Dmel\CG31140 – Diacylglycerol kinase in Drosophila melanogaster

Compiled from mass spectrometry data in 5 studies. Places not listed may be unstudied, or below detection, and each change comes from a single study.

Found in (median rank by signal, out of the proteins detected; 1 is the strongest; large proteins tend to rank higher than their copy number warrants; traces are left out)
head [#720 of 5100 (2 studies, 490 to 940)]
larva [#3000 of 5100 (2 studies, 2600 to 3400)]
prepupa [#4000 of 6900 (1 study)]

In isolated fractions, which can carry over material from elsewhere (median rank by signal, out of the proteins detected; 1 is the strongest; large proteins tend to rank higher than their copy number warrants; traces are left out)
brain, mitochondria [#580 of 2000 (1 study)]

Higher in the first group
heterozygous dilp1 mutation vs mtDNA mutator alone, in whole third instar Drosophila melanogaster larvae: 1.7-fold (n=4)